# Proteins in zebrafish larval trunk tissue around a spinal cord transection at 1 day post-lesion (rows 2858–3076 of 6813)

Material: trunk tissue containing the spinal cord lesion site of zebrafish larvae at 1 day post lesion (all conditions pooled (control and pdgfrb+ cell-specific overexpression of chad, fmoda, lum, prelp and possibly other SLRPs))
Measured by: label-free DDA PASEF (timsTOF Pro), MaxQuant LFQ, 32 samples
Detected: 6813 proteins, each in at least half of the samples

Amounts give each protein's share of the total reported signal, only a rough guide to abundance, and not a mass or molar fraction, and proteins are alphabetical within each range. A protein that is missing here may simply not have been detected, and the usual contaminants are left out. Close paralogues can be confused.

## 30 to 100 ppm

| Gene | Protein name |
| --- | --- |
| A0A0G2KSV9 | MIF4G domain-containing protein |
| abcc3 | ATP-binding cassette, sub-family C (CFTR/MRP), member 3 |
| abhd12 | Lysophosphatidylserine lipase ABHD12 |
| alox12 | Arachidonate 12-lipoxygenase |
| ankhd1 | Ankyrin repeat and KH domain-containing 1 |
| arf4a | ADP-ribosylation factor 4a |
| arfgap2 | ADP-ribosylation factor GTPase-activating protein 2 |
| arhgap35a | Rho GTPase-activating protein 35a |
| arl3 | ADP-ribosylation factor-like protein 3 |
| armc1 | Armadillo repeat-containing protein 1 |
| armc6 | Uncharacterized protein |
| ash2l | Ash2-like, histone lysine methyltransferase complex subunit |
| atad2b | ATPase family AAA domain-containing 2B |
| atrx | ATP-dependent helicase ATRX |
| bcas2 | Pre-mRNA-splicing factor SPF27 |
| bin2a | Bridging integrator 2a |
| blvra | Biliverdin reductase A |
| blvrb | Biliverdin reductase B |
| bmp1a | Metalloendopeptidase |
| bms1 | BMS1 ribosome biogenesis factor |
| bop1 | Ribosome biogenesis protein bop1 |
| calb2a | Calretinin |
| cemip2 | Cell surface hyaluronidase |
| cfd | Complement factor D (adipsin) |
| CH211-31O18.2-001 | Novel protein |
| chd7 | DNA helicase |
| chuk | Inhibitor of nuclear factor kappa-B kinase subunit alpha |
| cirh1a | Cirrhosis, autosomal recessive 1A (Cirhin) |
| cnbpb | CCHC-type zinc finger, nucleic acid-binding protein b |
| cnot2 | CCR4-NOT transcription complex, subunit 2 |
| cnpy4 | Protein canopy 4 |
| commd9 | COMM domain-containing 9 |
| cops3 | COP9 signalosome complex subunit 3 |
| coro1cb | Coronin |
| coro7 | Coronin |
| CR559945.3 |  |
| cryz | Crystallin, zeta (quinone reductase) |
| cul1a | Cullin 1a |
| cul2 | Cullin 2 |
| dbn1 | Drebrin 1 |
| dcaf7 | Ddb1 and cul4-associated factor 7 |
| dennd4c | DENN/MADD domain-containing 4C |
| denr | Density-regulated protein |
| dhrs13a.1 | Dehydrogenase/reductase (SDR family) member 13a, tandem duplicate 1 |
| dhrs9 | Dehydrogenase/reductase (SDR family) member 9 |
| dnajc11 | DnaJ (Hsp40) homolog, subfamily C, member 11a |
| dnajc9 | DnaJ (Hsp40) homolog, subfamily C, member 9 |
| dpyd | Dihydropyrimidine dehydrogenase [NADP(+)] |
| dpysl5a | Collapsin response mediator protein 5.1 |
| dtymk | Thymidylate kinase |
| dync1li1 | Dynein light intermediate chain |
| ears2 | Nondiscriminating glutamyl-tRNA synthetase EARS2, mitochondrial |
| eif2s1a | Eukaryotic translation initiation factor 2 subunit 1 |
| eif3jb | Eukaryotic translation initiation factor 3 subunit J |
| eif4ba | Eukaryotic translation initiation factor 4Ba |
| enah | ENAH actin regulator |
| exoc1 | Exocyst complex component 1 |
| f11r.1 | Junctional adhesion molecule 1 |
| fah | Fumarylacetoacetase |
| fam208b | Transcription activation suppressor family member 2 |
| fam3c | Protein FAM3C |
| flot2b | Flotillin |
| FP102272.1 | Clathrin light chain |
| fuca2 | Alpha-L-fucosidase |
| gbf1 | Golgi brefeldin A-resistant guanine nucleotide exchange factor 1 |
| gbp1 | Guanylate-binding protein 1 |
| gc | Gc-globulin |
| gdpd3a | Glycerophosphodiester phosphodiesterase domain containing 3 |
| gfpt2 | Glutamine--fructose-6-phosphate transaminase (isomerizing) |
| gigyf2 | GRB10-interacting GYF protein 2 |
| glmp | Glycosylated lysosomal membrane protein |
| glyr1 | Cytokine-like nuclear factor N-PAC |
| gm2a | GM2 ganglioside activator |
| gna13a | G-protein alpha 13a |
| gphna | Molybdopterin molybdenumtransferase |
| grb2b | Growth factor receptor-bound protein 2 |
| hacd3 | Very-long-chain (3R)-3-hydroxyacyl-CoA dehydratase |
| hagh | Hydroxyacylglutathione hydrolase, mitochondrial |
| hectd4 | HECT domain-containing protein |
| hhatla | Hedgehog acyltransferase-like, a |
| hint2 | Hint2 protein |
| igbp1 | Immunoglobulin (CD79A)-binding protein 1 |
| ipo9 | Importin 9 |
| irf6 | Interferon regulatory factor 6 |
| isoc1 | Isochorismatase domain-containing protein 1 |
| itgb1b.1 | Integrin beta |
| itgb1b.2 | Integrin beta |
| krr1 | KRR-R motif-containing protein 1 |
| lars2 | Leucyl-tRNA synthetase |
| limd2 | LIM domain-containing 2 |
| lipf | Lipase |
| lman2 | Lectin, mannose-binding 2 |
| LOC100331227 | ATP-binding cassette, sub-family F (GCN20), member 3 |
| LOC100333499 | Uncharacterized protein |
| LOC100535236 | Beta-glucuronidase |
| LOC556422 | Solute carrier family 25 member 51b |
| LOC557979 | Aminoadipate aminotransferase |
| LOC567531 | LOC567531 protein |
| lsm14ab | C19orf13-like protein |
| lzic | Protein LZIC |
| man2a1 | Alpha-mannosidase |
| map2k1 | Mitogen-activated protein kinase kinase 1 |
| map3k15 | Mitogen-activated protein kinase kinase kinase |
| mbd3b | Methyl-CpG-binding domain protein 3b |
| mcee | Methylmalonyl CoA epimerase |
| mia3 | MIA SH3 domain ER export factor 3 |
| mrps15 | Small ribosomal subunit protein uS15m |
| mrps22 | Mitochondrial ribosomal protein S22 |
| mrps31 | 28S ribosomal protein S31, mitochondrial |
| mrps5 | Mitochondrial ribosomal protein S5 |
| mrrf | Mitochondrial ribosome recycling factor |
| mta2 | Metastasis-associated 1 family, member 2 |
| mtarc1 | Mitochondrial amidoxime-reducing component 1 |
| mtdha | Metadherin a |
| mtfp1 | Mitochondrial fission process protein 1 |
| mybbp1a | Myb-binding protein 1A-like protein |
| naa25 | N-alpha-acetyltransferase 25, NatB auxiliary subunit |
| naa40 | N-alpha-acetyltransferase 40 |
| nbas | NBAS subunit of NRZ tethering complex |
| ncapd2 | Condensin complex subunit 1 |
| nol11 | Nucleolar protein 11-like |
| nova2 | NOVA alternative-splicing regulator 2 |
| nploc4 | NPL4 homolog, ubiquitin recognition factor |
| nsfa | Vesicle-fusing ATPase |
| nt5c3 | Cytosolic 5'-nucleotidase 3 |
| nt5dc3 | 5-nucleotidase domain-containing 3 |
| nup107 | Nuclear pore complex protein |
| nup133 | Nuclear pore complex protein Nup133 |
| nup98 | Nuclear pore complex protein Nup96 |
| p4ha2 | Procollagen-proline 4-dioxygenase |
| pacsin2 | Protein kinase C and casein kinase substrate in neurons 2 |
| pcyox1 | Prenylcysteine oxidase 1 |
| pdpr | Si:cabz01113374.3 |
| pgls | 6-phosphogluconolactonase |
| phkb | Phosphorylase b kinase regulatory subunit |
| pnp5a | Purine nucleoside phosphorylase |
| polr1b | DNA-directed RNA polymerase I subunit RPA2 |
| polr2d | DNA-directed RNA polymerase II subunit 2d |
| polr2i | DNA-directed RNA polymerase subunit |
| popdc1 | Popeye domain-containing protein 1 |
| ppih | Peptidyl-prolyl cis-trans isomerase |
| ppp1r12a | Protein phosphatase 1 regulatory subunit 12A |
| ppp1r13l | Protein phosphatase 1, regulatory subunit 13-like |
| ppp2r2d | Serine/threonine-protein phosphatase 2A 55 kDa regulatory subunit B delta isoform |
| ppp2r5ea | Serine/threonine protein phosphatase 2A regulatory subunit |
| prune | Prune exopolyphosphatase |
| psmd10 | Gankyrin |
| psmd4a | 26S proteasome non-ATPase regulatory subunit 4 |
| psme4b | Proteasome activator complex subunit 4B |
| ptbp1b | Polypyrimidine tract-binding protein 1b |
| ptgs1 | Cyclooxygenase-1 |
| ptp4a2b | Protein tyrosine phosphatase 4A2b |
| ptpmt1 | Protein tyrosine phosphatase mitochondrial 1 |
| ptpn13 | Tyrosine-protein phosphatase non-receptor type 13 |
| ptprc | Protein-tyrosine-phosphatase |
| rab32a | Ras-related protein Rab |
| rabif | Rab-interacting factor |
| rad23aa | UV excision repair protein RAD23 |
| rfc4 | Replication factor C (activator 1) 4 |
| rhogb | Ras homolog family member Gb |
| rpe | Ribulose-phosphate 3-epimerase |
| rps6kb1b | Ribosomal protein S6 kinase |
| rrs1 | Ribosome biogenesis regulatory protein |
| rtca | RNA 3-terminal phosphate cyclase |
| sat2a | Si:dkey-19b23.15 |
| sdf4 | 45 kDa calcium-binding protein |
| sec23ip | SEC23-interacting protein |
| sept15 | Septin |
| sf3a2 | Sf3a2 protein |
| sh3gl1b | SH3-domain GRB2-like 1b |
| si:ch211-13f8.2 |  |
| si:ch211-159i8.4 | Si:ch211-159i8.4 |
| si:ch211-200p22.4 | Phosphatidylinositol-binding clathrin assembly protein |
| si:ch211-202f3.3 | Si:ch211-202f3.3 |
| si:ch211-276i12.9 | Si:ch211-276i12.9 |
| si:dkey-1j5.4 | Si:dkey-1j5.4 |
| si:dkey-240h12.4 | Si:dkey-240h12.4 |
| si:dkey-98f17.5 | Si:dkey-98f17.5 |
| si:zfos-1404b8.2 | Fatty acid amide hydrolase |
| smc4 | Structural maintenance of chromosomes protein |
| snap23.1 | Synaptosomal-associated protein |
| snrpg | Small nuclear ribonucleoprotein G |
| snx12 | Sorting nexin 12 |
| snx9b | Sorting nexin |
| srp9 | Signal recognition particle 9 kDa protein |
| ssbp2a | Si:ch211-130m23.3 |
| stat5b | Signal transducer and activator of transcription |
| stk38l | Serine/threonine kinase 38-like |
| stx1b | Syntaxin 1B |
| surf4 | Surfeit locus protein 4 |
| svila | Supervillin a |
| tbc1d1 | TBC1 (tre-2/USP6, BUB2, cdc16) domain family, member 1 |
| tbl3 | Transducin beta-like 3 |
| tjp3 | Tight junction protein 3 |
| tom1l2 | Target of myb1-like 2 membrane-trafficking protein |
| tprkb | EKC/KEOPS complex subunit TPRKB |
| trio | Triple functional domain protein |
| trmt61a | tRNA (adenine(58)-N(1))-methyltransferase catalytic subunit TRMT61A |
| trrap | Transformation/transcription domain-associated protein |
| ttc27 | Tetratricopeptide repeat protein 27 |
| tubb2 | Tubulin beta chain |
| tubgcp2 | Gamma-tubulin complex component |
| twf1b | Twf1b protein |
| tyrp1a | Tyrosinase-related protein 1a |
| ube2h | Ube2h protein |
| ufl1 | E3 UFM1-protein ligase 1 |
| ugt2a4 | UDP glucuronosyltransferase 2 family, polypeptide A4 |
| uqcc2 | Ubiquinol-cytochrome-c reductase complex assembly factor 2 |
| uqcr10 | Ubiquinol-cytochrome c reductase, complex III subunit X |
| vps13a | Vacuolar protein sorting 13 homolog A |
| wdfy1 | WD repeat and FYVE domain-containing 1 |
| ykt6 | Synaptobrevin homolog YKT6 |
| yme1l1b | YME1-like 1b |
| zfr | Zinc finger RNA-binding protein |
| zgc:109981 | Thiopurine S-methyltransferase |
| zgc:110425 |  |
| zgc:112271 | Uncharacterized protein LOC553698 |
| zgc:154045 | Ras-related protein Rab-21 |
| zgc:56064 | Serine/threonine-protein phosphatase |